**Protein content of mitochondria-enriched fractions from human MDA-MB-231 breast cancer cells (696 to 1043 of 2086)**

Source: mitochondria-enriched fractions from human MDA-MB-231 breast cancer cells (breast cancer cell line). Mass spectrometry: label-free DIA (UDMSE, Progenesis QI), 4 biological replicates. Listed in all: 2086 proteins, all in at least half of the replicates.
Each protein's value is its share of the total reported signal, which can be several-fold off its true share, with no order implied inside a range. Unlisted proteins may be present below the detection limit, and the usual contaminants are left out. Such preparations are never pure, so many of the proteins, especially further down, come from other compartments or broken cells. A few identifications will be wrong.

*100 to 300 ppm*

| Gene | Protein | Usual location |
| --- | --- | --- |
| ABCA13 | ATP-binding cassette sub-family A member 13 | cytoplasmic vesicle membrane |
| AGPS | Alkyldihydroxyacetonephosphate synthase, peroxisomal | peroxisome |
| ANKRD6 | Ankyrin repeat domain-containing protein 6 |  |
| ASXL2 | Putative Polycomb group protein ASXL2 | nucleus |
| ATP2A2 | Sarcoplasmic/endoplasmic reticulum calcium ATPase 2 | endoplasmic reticulum and sarcoplasmic reticulum membrane |
| ATP4A | Potassium-transporting ATPase alpha chain 1 | apical cell membrane |
| BAZ1B | Tyrosine-protein kinase BAZ1B | nucleus |
| BLTP2 | Bridge-like lipid transfer protein family member 2 | cell membrane and endoplasmic reticulum |
| BROX | BRO1 domain-containing protein BROX | nucleus |
| CAMLG | Guided entry of tail-anchored proteins factor CAMLG | endoplasmic reticulum |
| CAPZA1 | F-actin-capping protein subunit alpha-1 | cytoplasm and cytoskeleton |
| CAVIN3 | Caveolae-associated protein 3 | cytoplasm and membrane |
| CCDC102B | Coiled-coil domain-containing protein 102B | cytoplasm and cytoskeleton |
| CCDC158 | Coiled-coil domain-containing protein 158 |  |
| CCT2 | T-complex protein 1 subunit beta | cytoplasm |
| CHD5 | Chromodomain-helicase-DNA-binding protein 5 | nucleus and chromosome |
| CLIP4 | CAP-Gly domain-containing linker protein 4 |  |
| CNOT1 | CCR4-NOT transcription complex subunit 1 | cytoplasm and p-body |
| CPS1 | Carbamoyl-phosphate synthase [ammonia], mitochondrial | mitochondrion and nucleus |
| CYFIP1 | Cytoplasmic FMR1-interacting protein 1 | cytoplasm and perinuclear region |
| DDX27 | Probable ATP-dependent RNA helicase DDX27 | nucleus and nucleolus |
| DECR1 | 2,4-dienoyl-CoA reductase [(3E)-enoyl-CoA-producing], mitochondrial | mitochondrion |
| DGKI | Diacylglycerol kinase iota | cell projection and axon |
| DNAH1 | Dynein axonemal heavy chain 1 | cytoplasm and cytoskeleton |
| DNAH14 | Dynein axonemal heavy chain 14 | cytoplasm and cytoskeleton |
| ENOX1 | Ecto-NOX disulfide-thiol exchanger 1 | cell membrane and secreted |
| EPHX1 | Epoxide hydrolase 1 | microsome membrane and endoplasmic reticulum |
| EPRS1 | Bifunctional glutamate/proline--tRNA ligase | cytoplasm and cytosol |
| F11R | Junctional adhesion molecule A | cell junction and tight junction |
| FANCM | Fanconi anemia group M protein | nucleus |
| FGD4 | FYVE, RhoGEF and PH domain-containing protein 4 | cytoplasm and cytoskeleton |
| FYCO1 | FYVE and coiled-coil domain-containing protein 1 | cytoplasmic vesicle and autophagosome |
| GOLIM4 | Golgi integral membrane protein 4 | Golgi and endosome membrane |
| GRIN2B | Glutamate receptor ionotropic, NMDA 2B | cell membrane and postsynaptic cell membrane |
| GTF3C4 | General transcription factor 3C polypeptide 4 | nucleus |
| H3C1/H3-4/H3C15 | Histone H3.1 | nucleus and chromosome |
| HDAC2/HDAC1 | Histone deacetylase 2 | nucleus and cytoplasm |
| HLA-C/HLA-F | HLA class I histocompatibility antigen, C alpha chain | cell membrane and endoplasmic reticulum |
| HMOX2 | Heme oxygenase 2 | microsome membrane and endoplasmic reticulum |
| HNRNPDL | Heterogeneous nuclear ribonucleoprotein D-like | nucleus and cytoplasm |
| KAT8 | Histone acetyltransferase KAT8 | nucleus and chromosome |
| KDM5B | Lysine-specific demethylase 5B | nucleus |
| KIF7 | Kinesin-like protein KIF7 | cell projection and cilium |
| KNTC1 | Kinetochore-associated protein 1 | cytoplasm and nucleus |
| LAMA4 | Laminin subunit alpha-4 | secreted and extracellular space |
| MADD | MAP kinase-activating death domain protein | cell membrane and cytoplasm |
| MRPL30 | Large ribosomal subunit protein uL30m | mitochondrion |
| MTCL2 | Microtubule cross-linking factor 2 | cytoplasm and cytoskeleton |
| MTHFD1L | Monofunctional C1-tetrahydrofolate synthase, mitochondrial | mitochondrion |
| MTOR | Serine/threonine-protein kinase mTOR | lysosome and endoplasmic reticulum |
| MYO1B | Unconventional myosin-Ib |  |
| NBAS | NBAS subunit of NRZ tethering complex | cytoplasm and endoplasmic reticulum |
| NCAM2 | Neural cell adhesion molecule 2 | cell membrane |
| NOMO2/NOMO3/NOMO1 | BOS complex subunit NOMO2 | endoplasmic reticulum |
| NOTCH3 | Neurogenic locus notch homolog protein 3 | cell membrane and nucleus |
| NR3C1 | Glucocorticoid receptor | cytoplasm and nucleus |
| PCDH17 | Protocadherin-17 | cell membrane |
| PCLO | Protein piccolo | presynaptic active zone |
| PDS5B | Sister chromatid cohesion protein PDS5 homolog B | nucleus |
| PHKA1 | Phosphorylase b kinase regulatory subunit alpha, skeletal muscle isoform | cell membrane |
| PICALM | Phosphatidylinositol-binding clathrin assembly protein | cell membrane and membrane |
| PKHD1L1 | Fibrocystin-L | membrane and cell projection |
| PLEKHG4 | Puratrophin-1 |  |
| PPP2R1A | Serine/threonine-protein phosphatase 2A 65 kDa regulatory subunit A alpha isoform | cytoplasm and nucleus |
| PRDM11 | PR domain-containing protein 11 | nucleus and cytoplasm |
| PREX2 | Phosphatidylinositol 3,4,5-trisphosphate-dependent Rac exchanger 2 protein |  |
| RMDN2 | Regulator of microtubule dynamics protein 2 | membrane and cytoplasm |
| RNF40 | E3 ubiquitin-protein ligase BRE1B | nucleus |
| ROCK2 | Rho-associated protein kinase 2 | cytoplasm and cell membrane |
| RUSC1 | AP-4 complex accessory subunit RUSC1 | cytoplasm and nucleus |
| SAMM50 | Sorting and assembly machinery component 50 homolog | mitochondrion and cytoplasm |
| SCAMP3 | Secretory carrier-associated membrane protein 3 | membrane |
| SLC16A1 | Monocarboxylate transporter 1 | cell membrane and basolateral cell membrane |
| SNRNP70 | U1 small nuclear ribonucleoprotein 70 kDa | nucleus and nucleoplasm |
| SPAG17 | Sperm-associated antigen 17 | cytoplasm and cytoskeleton |
| SPIRE1 | Protein spire homolog 1 | cytoplasm and cytoskeleton |
| SRRM1 | Serine/arginine repetitive matrix protein 1 | nucleus |
| SYNE1 | Nesprin-1 | nucleus and cytoplasm |
| SYNJ2 | Synaptojanin-2 | cytoplasm and cell membrane |
| TLN2 | Talin-2 | cytoplasm and cell junction |
| TNC | Tenascin | secreted and extracellular space |
| TNFAIP3 | Tumor necrosis factor alpha-induced protein 3 | cytoplasm and nucleus |
| TRIP11 | Thyroid receptor-interacting protein 11 | Golgi and cytoplasm |
| UBR5 | E3 ubiquitin-protein ligase UBR5 | nucleus and cytoplasm |
| UQCRH/UQCRHL | Cytochrome b-c1 complex subunit 6, mitochondrial | mitochondrion |
| USO1 | General vesicular transport factor p115 | cytoplasm and cytosol |
| VSIG10L | V-set and immunoglobulin domain-containing protein 10-like | membrane |
| WWC1 | Protein KIBRA | cytoplasm and perinuclear region |
| YARS2 | Tyrosine--tRNA ligase, mitochondrial | mitochondrion |

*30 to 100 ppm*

| Gene name | Description | Usual location |
| --- | --- | --- |
| ABCA2 | ATP-binding cassette sub-family A member 2 | endosome membrane and lysosome |
| ABCC6 | ATP-binding cassette sub-family C member 6 | basal cell membrane and basolateral cell membrane |
| ABHD10 | Palmitoyl-protein thioesterase ABHD10, mitochondrial | mitochondrion |
| ACAA2 | 3-ketoacyl-CoA thiolase, mitochondrial | mitochondrion |
| ACSF3 | Malonate--CoA ligase ACSF3, mitochondrial | mitochondrion |
| ACSL4 | Long-chain-fatty-acid--CoA ligase 4 | mitochondrion and peroxisome |
| ADD1 | Alpha-adducin | cytoplasm and cytoskeleton |
| AGBL3 | Cytosolic carboxypeptidase 3 | cytoplasm and cytosol |
| AK2 | Adenylate kinase 2, mitochondrial | mitochondrion |
| AKAP6 | A-kinase anchor protein 6 | sarcoplasmic reticulum and nucleus |
| AKAP9 | A-kinase anchor protein 9 | Golgi and cytoplasm |
| ALDH1B1 | Aldehyde dehydrogenase X, mitochondrial | mitochondrion |
| ALDH1L2 | Mitochondrial 10-formyltetrahydrofolate dehydrogenase | mitochondrion |
| ANKHD1 | Ankyrin repeat and KH domain-containing protein 1 | cytoplasm |
| ANKRD17 | Ankyrin repeat domain-containing protein 17 | cytoplasm and nucleus |
| ANKRD30B | Ankyrin repeat domain-containing protein 30B |  |
| ANKRD36/ANKRD36B | Ankyrin repeat domain-containing protein 36A |  |
| AP2M1 | AP-2 complex subunit mu | cell membrane and membrane |
| APMAP | Adipocyte plasma membrane-associated protein | membrane |
| ARFGAP3 | ADP-ribosylation factor GTPase-activating protein 3 | cytoplasm and Golgi |
| ARL10 | ADP-ribosylation factor-like protein 10 |  |
| ATXN7L1 | Ataxin-7-like protein 1 |  |
| BAG6 | Large proline-rich protein BAG6 | cytoplasm and cytosol |
| BLM | RecQ-like DNA helicase BLM | nucleus |
| BLTP3B | Bridge-like lipid transfer protein family member 3B | cytoplasm and cytosol |
| BMP1 | Bone morphogenetic protein 1 | Golgi and secreted |
| BRCA2 | Breast cancer type 2 susceptibility protein | nucleus and cytoplasm |
| C11orf16 | Uncharacterized protein C11orf16 |  |
| CAMSAP1 | Calmodulin-regulated spectrin-associated protein 1 | cytoplasm and cytoskeleton |
| CAV2 | Caveolin-2 | nucleus and cytoplasm |
| CBX3 | Chromobox protein homolog 3 | nucleus |
| CCDC141 | Coiled-coil domain-containing protein 141 | cytoplasm and cytoskeleton |
| CCDC170 | Coiled-coil domain-containing protein 170 | Golgi |
| CCDC47 | PAT complex subunit CCDC47 | endoplasmic reticulum and rough endoplasmic reticulum membrane |
| CCDC51 | Mitochondrial potassium channel | mitochondrion |
| CD74 | HLA class II histocompatibility antigen gamma chain | cell membrane and endoplasmic reticulum |
| CELSR1 | Cadherin EGF LAG seven-pass G-type receptor 1 | cell membrane |
| CEP128 | Centrosomal protein of 128 kDa | cytoplasm and cytoskeleton |
| CEP170 | Centrosomal protein of 170 kDa | cytoplasm and cytoskeleton |
| CHCHD3 | MICOS complex subunit MIC19 | mitochondrion and cytoplasm |
| CHD7 | Chromodomain-helicase-DNA-binding protein 7 | nucleus and nucleolus |
| CHD8 | Chromodomain-helicase-DNA-binding protein 8 | nucleus |
| CIMAP2 | Ciliary microtubule-associated protein 2 |  |
| CISD1 | CDGSH iron-sulfur domain-containing protein 1 | mitochondrion |
| CIT | Citron Rho-interacting kinase | cytoplasm |
| CKMT1A | Creatine kinase U-type, mitochondrial | mitochondrion |
| CKMT2 | Creatine kinase S-type, mitochondrial | mitochondrion |
| CLASP1 | CLIP-associating protein 1 | cytoplasm and cytoskeleton |
| CNTLN | Centlein | cytoplasm and cytoskeleton |
| COPG1 | Coatomer subunit gamma-1 | cytoplasm and Golgi |
| CTNND2 | Catenin delta-2 | nucleus and cell junction |
| CUL9 | Cullin-9 | cytoplasm |
| DDX20 | Probable ATP-dependent RNA helicase DDX20 | cytoplasm and nucleus |
| DDX46 | Probable ATP-dependent RNA helicase DDX46 | nucleus and cajal body |
| DDX60L | Probable ATP-dependent RNA helicase DDX60-like |  |
| DLGAP4 | Disks large-associated protein 4 | membrane |
| DNAH12 | Dynein axonemal heavy chain 12 | cytoplasm and cytoskeleton |
| DNAJC11 | DnaJ homolog subfamily C member 11 | mitochondrion |
| DNM3 | Dynamin-3 | cytoplasm and cytoskeleton |
| DOCK11 | Dedicator of cytokinesis protein 11 |  |
| DSCAML1 | Cell adhesion molecule DSCAML1 | cell membrane and synapse |
| DSEL | Dermatan-sulfate epimerase-like protein | membrane |
| ECPAS | Proteasome adapter and scaffold protein ECM29 | endoplasmic reticulum and endosome |
| EFCAB2 | Dynein regulatory complex protein 8 | cytoplasm and cytoskeleton |
| EFCAB6 | EF-hand calcium-binding domain-containing protein 6 | nucleus and cytoplasm |
| EFHD2 | EF-hand domain-containing protein D2 | membrane raft |
| EGFR | Epidermal growth factor receptor | cell membrane and endoplasmic reticulum |
| EHD4 | EH domain-containing protein 4 | early endosome membrane and recycling endosome membrane |
| ELAC2 | Zinc phosphodiesterase ELAC protein 2 | mitochondrion and nucleus |
| EMD | Emerin | nucleus |
| EPHA6 | Ephrin type-A receptor 6 | membrane |
| EPN1 | Epsin-1 | cytoplasm and cell membrane |
| ERP44 | Endoplasmic reticulum resident protein 44 | endoplasmic reticulum |
| EZH1 | Histone-lysine N-methyltransferase EZH1 | nucleus |
| FAM135B | Protein FAM135B |  |
| FAM83H | Protein FAM83H | cytoplasm and cytoskeleton |
| FAT2 | Protocadherin Fat 2 | cell membrane and cell junction |
| FBN1 | Fibrillin-1 | secreted and extracellular space |
| FERRY3 | Ferry endosomal RAB5 effector complex subunit 3 | cytoplasm and early endosome |
| FOXK1 | Forkhead box protein K1 | nucleus and cytoplasm |
| FSIP2 | Fibrous sheath-interacting protein 2 |  |
| GABBR1 | Gamma-aminobutyric acid type B receptor subunit 1 | cell membrane and postsynaptic cell membrane |
| GATAD2B | Transcriptional repressor p66-beta | nucleus and chromosome |
| GDI2 | Rab GDP dissociation inhibitor beta | cytoplasm and membrane |
| GFM1 | Elongation factor G, mitochondrial | mitochondrion |
| GNPTAB | N-acetylglucosamine-1-phosphotransferase subunits alpha/beta | Golgi |
| GOLGA2 | Golgin subfamily A member 2 | Golgi and endoplasmic reticulum |
| GOLGA4 | Golgin subfamily A member 4 | cytoplasm and Golgi |
| GPRASP1 | G-protein coupled receptor-associated sorting protein 1 | cytoplasm |
| GRIPAP1 | GRIP1-associated protein 1 | early endosome membrane and recycling endosome membrane |
| GVINP1 | Interferon-induced very large GTPase 1 | cytoplasm and cytosol |
| HECTD4 | Probable E3 ubiquitin-protein ligase HECTD4 | membrane |
| HERC2 | E3 ubiquitin-protein ligase HERC2 | cytoplasm and cytoskeleton |
| HP1BP3 | Heterochromatin protein 1-binding protein 3 | nucleus and chromosome |
| HSDL2 | Hydroxysteroid dehydrogenase-like protein 2 | peroxisome and mitochondrion |
| HSPA1L | Heat shock 70 kDa protein 1-like |  |
| HSPA4 | Heat shock 70 kDa protein 4 | cytoplasm |
| IARS1 | Isoleucine--tRNA ligase, cytoplasmic | cytoplasm and cytosol |
| IDS | Iduronate 2-sulfatase | lysosome |
| IFI16/PYHIN1 | Gamma-interferon-inducible protein 16 | nucleus and cytoplasm |
| INCENP | Inner centromere protein | nucleus and chromosome |
| IQGAP2 | Ras GTPase-activating-like protein IQGAP2 |  |
| IRS4 | Insulin receptor substrate 4 | cell membrane |
| ITGA6 | Integrin alpha-6 | cell membrane |
| ITPR1 | Inositol 1,4,5-trisphosphate-gated calcium channel ITPR1 | endoplasmic reticulum and cytoplasmic vesicle |
| ITPR3 | Inositol 1,4,5-trisphosphate-gated calcium channel ITPR3 | endoplasmic reticulum and cytoplasmic vesicle |
| JMJD1C | Probable JmjC domain-containing histone demethylation protein 2C | nucleus |
| KIF1B | Kinesin-like protein KIF1B | cytoplasm and cytoskeleton |
| KIF21B | Kinesin-like protein KIF21B | cytoplasm and cytoskeleton |
| KIF24 | Kinesin-like protein KIF24 | cytoplasm and cytoskeleton |
| KIF28P | Kinesin-like protein KIF28P | mitochondrion |
| LAMA2 | Laminin subunit alpha-2 | secreted and extracellular space |
| LARP1 | La-related protein 1 | cytoplasm and cytoplasmic granule |
| LCN2 | Neutrophil gelatinase-associated lipocalin | secreted and cytoplasmic granule lumen |
| LEMD3 | Inner nuclear membrane protein Man1 | nucleus |
| LIMA1 | LIM domain and actin-binding protein 1 | cytoplasm and cell junction |
| MANF | Mesencephalic astrocyte-derived neurotrophic factor | secreted and endoplasmic reticulum |
| MCM3 | DNA replication licensing factor MCM3 | nucleus and chromosome |
| MCM8 | DNA helicase MCM8 | nucleus and chromosome |
| MCRS1 | Microspherule protein 1 | nucleus and nucleolus |
| MED12L | Mediator of RNA polymerase II transcription subunit 12-like protein | nucleus |
| MGA | MAX gene-associated protein | nucleus |
| MRGBP | MRG/MORF4L-binding protein | nucleus |
| MRPL23 | Large ribosomal subunit protein uL23m | mitochondrion |
| MTPAP | Poly(A) RNA polymerase, mitochondrial | cytoplasm and mitochondrion |
| MYH4/SCARA5 | Myosin-4 | cytoplasm and myofibril |
| MYH7B | Myosin-7B | membrane |
| MYO15B | Unconventional myosin-XVB | cytoplasm |
| MYO1F | Unconventional myosin-If |  |
| MYO7A | Unconventional myosin-VIIa | cytoplasm and cell cortex |
| N4BP2 | NEDD4-binding protein 2 | cytoplasm |
| NAGLU | Alpha-N-acetylglucosaminidase | lysosome |
| NCAPD2 | Condensin complex subunit 1 | nucleus and cytoplasm |
| NCAPG2 | Condensin-2 complex subunit G2 | nucleus |
| NDC1 | Nucleoporin NDC1 | nucleus and nuclear pore complex |
| NDST1 | Bifunctional heparan sulfate N-deacetylase/N-sulfotransferase 1 | Golgi |
| NDUFA7 | NADH dehydrogenase [ubiquinone] 1 alpha subcomplex subunit 7 | mitochondrion |
| NDUFV2 | NADH dehydrogenase [ubiquinone] flavoprotein 2, mitochondrial | mitochondrion |
| NEB | Nebulin |  |
| NHERF2 | Na(+)/H(+) exchange regulatory cofactor NHE-RF2 | endomembrane system and nucleus |
| NPHP1 | Nephrocystin-1 |  |
| NRAP | Nebulin-related-anchoring protein |  |
| NRCAM | Neuronal cell adhesion molecule | cell membrane and cell projection |
| NSUN6 | tRNA (cytosine(72)-C(5))-methyltransferase NSUN6 | cytoplasm |
| NUMA1 | Nuclear mitotic apparatus protein 1 | nucleus and nucleoplasm |
| NUP214 | Nuclear pore complex protein Nup214 | nucleus and nuclear pore complex |
| NUP93 | Nuclear pore complex protein Nup93 | nucleus and nuclear pore complex |
| OBSCN | Obscurin | cytoplasm and myofibril |
| OCIAD1 | OCIA domain-containing protein 1 | endosome |
| OCIAD2 | OCIA domain-containing protein 2 | endosome and mitochondrion |
| OFD1 | Centriole and centriolar satellite protein OFD1 | cytoplasm and cytoskeleton |
| OGDH | 2-oxoglutarate dehydrogenase complex component E1 | mitochondrion and nucleus |
| OLA1 | Obg-like ATPase 1 | cytoplasm and nucleus |
| PCBP1 | Poly(rC)-binding protein 1 | nucleus and cytoplasm |
| PCBP2 | Poly(rC)-binding protein 2 | nucleus and cytoplasm |
| PCF11 | Pre-mRNA cleavage complex 2 protein Pcf11 | nucleus |
| PDIA4 | Protein disulfide-isomerase A4 | endoplasmic reticulum and melanosome |
| PEG3 | Paternally-expressed gene 3 protein | nucleus and cytoplasm |
| PGRMC1 | Membrane-associated progesterone receptor component 1 | microsome membrane and smooth endoplasmic reticulum membrane |
| PHF24 | PHD finger protein 24 |  |
| PITRM1 | Presequence protease, mitochondrial | mitochondrion |
| PLAA | Phospholipase A-2-activating protein | nucleus and cytoplasm |
| PLCB4 | 1-phosphatidylinositol 4,5-bisphosphate phosphodiesterase beta-4 | cell membrane |
| PLEKHG4B | Pleckstrin homology domain-containing family G member 4B | basal cell membrane and cell junction |
| PLXND1 | Plexin-D1 | cell membrane and cell projection |
| PMS1 | PMS1 protein homolog 1 | nucleus |
| PNKD | Probable thioesterase PNKD | cell membrane and mitochondrion |
| PPIF | Peptidyl-prolyl cis-trans isomerase F, mitochondrial | mitochondrion |
| PPL | Periplakin | cell junction and desmosome |
| PPP4R1 | Serine/threonine-protein phosphatase 4 regulatory subunit 1 |  |
| PRKCB | Protein kinase C beta type | cytoplasm and nucleus |
| PSD3 | PH and SEC7 domain-containing protein 3 | cell membrane and cell projection |
| PSMD3 | 26S proteasome non-ATPase regulatory subunit 3 |  |
| PTGES2 | Prostaglandin E synthase 2 | Golgi and cytoplasm |
| PTPN1 | Tyrosine-protein phosphatase non-receptor type 1 | endoplasmic reticulum |
| PTPRN2 | Receptor-type tyrosine-protein phosphatase N2 | cytoplasmic vesicle and secretory vesicle membrane |
| PTPRS | Receptor-type tyrosine-protein phosphatase S | cell membrane and cell projection |
| RAB13 | Ras-related protein Rab-13 | cell membrane and cytoplasmic vesicle membrane |
| RAB1C | Putative Ras-related protein Rab-1C | membrane and cytoplasm |
| RABEP1 | Rab GTPase-binding effector protein 1 | cytoplasm and early endosome |
| RAD54L | DNA repair and recombination protein RAD54-like | nucleus |
| RDX | Radixin | cell membrane and cytoplasm |
| RHOA | Transforming protein RhoA | cell membrane and cytoplasm |
| RNF213/GABRR1 | E3 ubiquitin-protein ligase RNF213 | cytoplasm and cytosol |
| RPL4 | Large ribosomal subunit protein uL4 | cytoplasm |
| RPLP2/RPLP1 | Large ribosomal subunit protein P2 |  |
| RPS19 | Small ribosomal subunit protein eS19 | cytoplasm and nucleus |
| RPS28 | Small ribosomal subunit protein eS28 | cytoplasm and cytosol |
| RPS6 | Small ribosomal subunit protein eS6 | cytoplasm and nucleus |
| RPS9 | Small ribosomal subunit protein uS4 | cytoplasm and nucleus |
| RTN3 | Reticulon-3 | endoplasmic reticulum and Golgi |
| RTN4 | Reticulon-4 | endoplasmic reticulum and cell membrane |
| RUBCN | Run domain Beclin-1-interacting and cysteine-rich domain-containing protein | late endosome and lysosome |
| SAGE1 | Sarcoma antigen 1 | nucleus |
| SCN2A | Sodium channel protein type 2 subunit alpha | cell membrane |
| SEPTIN10 | Septin-10 | cytoplasm and cytoskeleton |
| SF3B1 | Splicing factor 3B subunit 1 | nucleus |
| SF3B3 | Splicing factor 3B subunit 3 | nucleus |
| SKIDA1 | SKI/DACH domain-containing protein 1 |  |
| SLC26A8 | Testis anion transporter 1 | membrane |
| SLC4A2 | Anion exchange protein 2 | apical cell membrane and basolateral cell membrane |
| SLC6A5 | Sodium- and chloride-dependent glycine transporter 2 | cell membrane |
| SLIT1 | Slit homolog 1 protein | secreted |
| SMC1A | Structural maintenance of chromosomes protein 1A | nucleus and chromosome |
| SORCS2 | VPS10 domain-containing receptor SorCS2 | cell membrane and cell projection |
| SPATA13 | Spermatogenesis-associated protein 13 | cytoplasm and cell projection |
| SPG11 | Spatacsin | cytoplasm and cytosol |
| SPTBN5 | Spectrin beta chain, non-erythrocytic 5 | cytoplasm and cytoskeleton |
| SRSF1 | Serine/arginine-rich splicing factor 1 | cytoplasm and nucleus |
| SSH1 | Protein phosphatase Slingshot homolog 1 | cytoplasm and cytoskeleton |
| SSH2 | Protein phosphatase Slingshot homolog 2 | cytoplasm and cytoskeleton |
| SSR1 | Translocon-associated protein subunit alpha | endoplasmic reticulum |
| STAG1 | Cohesin subunit SA-1 | nucleus and chromosome |
| STT3B | Dolichyl-diphosphooligosaccharide--protein glycosyltransferase subunit STT3B | endoplasmic reticulum |
| SUGT1 | Protein SGT1 homolog | cytoplasm and nucleus |
| SUN2 | SUN domain-containing protein 2 | nucleus and endosome membrane |
| SYNCRIP | Heterogeneous nuclear ribonucleoprotein Q | cytoplasm and microsome |
| SYNE2 | Nesprin-2 | nucleus and sarcoplasmic reticulum membrane |
| TACC2 | Transforming acidic coiled-coil-containing protein 2 | cytoplasm and nucleus |
| TAF1 | Transcription initiation factor TFIID subunit 1 | nucleus |
| TARS1 | Threonine--tRNA ligase 1, cytoplasmic | cytoplasm |
| TBC1D1 | TBC1 domain family member 1 | nucleus |
| TBC1D16 | TBC1 domain family member 16 |  |
| TBC1D9B | TBC1 domain family member 9B | membrane |
| THRAP3 | Thyroid hormone receptor-associated protein 3 | nucleus and nucleoplasm |
| TM9SF3 | Transmembrane 9 superfamily member 3 | membrane |
| TNKS1BP1 | 182 kDa tankyrase-1-binding protein | nucleus and cytoplasm |
| TNRC6A | Trinucleotide repeat-containing gene 6A protein | cytoplasm and p-body |
| TOP2A | DNA topoisomerase 2-alpha | cytoplasm and nucleus |
| TOP2B | DNA topoisomerase 2-beta | nucleus and nucleolus |
| TRAF3IP3 | TRAF3-interacting JNK-activating modulator | cell membrane and Golgi |
| TRPS1 | Zinc finger transcription factor Trps1 | nucleus |
| TSNARE1 | t-SNARE domain-containing protein 1 | membrane |
| TTC21A | Tetratricopeptide repeat protein 21A |  |
| TTC21B | Tetratricopeptide repeat protein 21B | cytoplasm and cytoskeleton |
| TTC7A | Tetratricopeptide repeat protein 7A | cytoplasm and cell membrane |
| TUBB3 | Tubulin beta-3 chain | cytoplasm and cytoskeleton |
| TUBGCP6 | Gamma-tubulin complex component 6 | cytoplasm and cytoskeleton |
| TUT7 | Terminal uridylyltransferase 7 | cytoplasm |
| UBA1 | Ubiquitin-like modifier-activating enzyme 1 | cytoplasm and mitochondrion |
| UBE2NL | Putative ubiquitin-conjugating enzyme E2 N-like |  |
| UHRF1 | E3 ubiquitin-protein ligase UHRF1 | nucleus |
| UNC5C | Netrin receptor UNC5C | cell membrane and cell surface |
| UNC80 | Protein unc-80 homolog | cell membrane |
| URB2 | Unhealthy ribosome biogenesis protein 2 homolog | nucleus and nucleolus |
| USP25 | Ubiquitin carboxyl-terminal hydrolase 25 | cytoplasm and nucleus |
| USP31 | Ubiquitin carboxyl-terminal hydrolase 31 |  |
| USP8 | Ubiquitin carboxyl-terminal hydrolase 8 | cytoplasm and nucleus |
| USP9Y | Ubiquitin carboxyl-terminal hydrolase 9Y |  |
| UVSSA | UV-stimulated scaffold protein A | chromosome |
| VANGL2 | Vang-like protein 2 | cell membrane |
| VCAN | Versican core protein | secreted and extracellular space |
| VRK1 | Serine/threonine-protein kinase VRK1 | nucleus and cytoplasm |
| WDR11 | WD repeat-containing protein 11 | cytoplasm and cytoskeleton |
| XRCC5 | X-ray repair cross-complementing protein 5 | nucleus and nucleolus |
| YWHAQ | 14-3-3 protein theta | cytoplasm |
| ZNF225 | Zinc finger protein 225 | nucleus |
| ZNF469 | Zinc finger protein 469 | nucleus |
| ZNF827 | Zinc finger protein 827 | nucleus and chromosome |